Large ribosomal subunit protein uL22B (RPL17B), Saccharomyces cerevisiae [P46990]

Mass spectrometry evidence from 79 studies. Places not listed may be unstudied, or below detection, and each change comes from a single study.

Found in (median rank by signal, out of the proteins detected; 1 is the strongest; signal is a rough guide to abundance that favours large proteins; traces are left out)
meiotic cells	#140 of 2600 (1 study)
cultured cells	#210 of 2900 (68 studies, middle half 88 to 420)
yeast bread (Triticum aestivum with Saccharomyces cerevisiae)	#210 of 1400 (1 study)

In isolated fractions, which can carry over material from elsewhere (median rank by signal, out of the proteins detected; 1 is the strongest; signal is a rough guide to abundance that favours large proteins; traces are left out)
cultured cells, 78,000 g pellet	#10 of 2800 (1 study)
cultured cells, 24,000 g pellet	#13 of 3400 (1 study)
cultured cells, 12,000 g pellet	#19 of 3600 (1 study)
cultured cells, 1,000 g pellet	#25 of 3900 (1 study)
cultured cells, 6,000 g pellet	#26 of 4000 (1 study)
cultured cells, 3,000 g pellet	#32 of 3900 (1 study)
cultured cells, cytosol	#31 of 2600 (1 study)
cultured cells, nucleus	#120 of 3400 (2 studies, 56 to 190)
cultured cells, insoluble fraction	#140 of 3000 (2 studies, 25 to 250)
cultured cells, soluble fraction	#180 of 2700 (3 studies, 150 to 560)
cultured cells, monosome fraction F1	#130 of 1000 (1 study)
cultured cells, polysome fraction F4	#150 of 810 (1 study)
cultured cells, vacuoles	#270 of 2000 (1 study)
cultured cells, mitochondria	#370 of 3300 (2 studies, 170 to 570)
cultured cells, polysome fraction F3	#190 of 840 (1 study)

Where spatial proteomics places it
ribosome	yeast cells

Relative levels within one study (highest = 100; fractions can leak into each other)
fractions of cultured cells: 100 kDa filter retentate 100
fractions of cultured cells: 78,000 g pellet 100, 24,000 g pellet 38, cytosol 28, 12,000 g pellet 21, down to 6,000 g pellet 16

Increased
sucrose gradient fractions of formaldehyde-crosslinked cytoplasmic extracts from Saccharomyces cerevisiae BY4741 cells; 0.45 mM H2O2 (15 min) vs untreated, monosome fraction: 4.8x (n=4)
sucrose gradient fractions of formaldehyde-crosslinked cytoplasmic extracts from Saccharomyces cerevisiae BY4741 cells; 10 mM 3-AT (15 min) vs untreated, monosome fraction: 3.9x (n=4)

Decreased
wild-type Saccharomyces cerevisiae cells grown in SCD medium; tunicamycin (4 h) vs untreated: 2x (n=4)
wild-type Saccharomyces cerevisiae cells grown in SCD medium; rpn4 deletion vs wild type, both untreated: 1.5x (n=4)
soluble fraction of Saccharomyces cerevisiae cultures; 37 °C for 30 min then recovery at 25 °C vs 25 °C: 2.8x (n=3)
soluble fraction of Saccharomyces cerevisiae cultures; 42 °C for 30 min then recovery at 25 °C vs 25 °C: 2.6x (n=3)
Saccharomyces cerevisiae chemostat cultures at dilution rate 0.2 per hour; nitrogen limitation (C/N 50) vs carbon limitation: 1.6x (n=2)
diploid SK1 budding yeast cells; 10 h vs 0 h in sporulation medium: 1.5x (n=3)
whole-cell homogenate of Saccharomyces cerevisiae (strain SSY122) cells grown in SCD medium; 8 mM DTT (2 h) vs untreated: 1.9x (n=3)
whole-cell homogenate of Saccharomyces cerevisiae (strain SSY122) cells grown in SCD medium; 2 ug/ml tunicamycin (3 h) vs untreated: 1.6x (n=3)
Saccharomyces cerevisiae cells; ethanol vs glucose as carbon source, wild type: 1.7x (n=4)

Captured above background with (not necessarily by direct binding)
anti-myc immunoprecipitates from Saccharomyces cerevisiae cells; Nhp2-myc pull-down vs control pull-down: 4.7x (n=3)
anti-c-Myc pull-downs from Saccharomyces cerevisiae cells treated with cycloheximide; Stm1 pull-down vs GFP control pull-down: quantified only in Stm1 full-length (n=3)
anti-c-Myc pull-downs from Saccharomyces cerevisiae cells treated with cycloheximide; Stm1 deltaIDR pull-down vs GFP control pull-down: quantified only in Stm1 deltaIDR (n=3)
TAP pull-downs from Saccharomyces cerevisiae BY4741 cells grown in YPD; Prp43-TAP pull-down vs untagged control pull-down: 7.9x (n=4)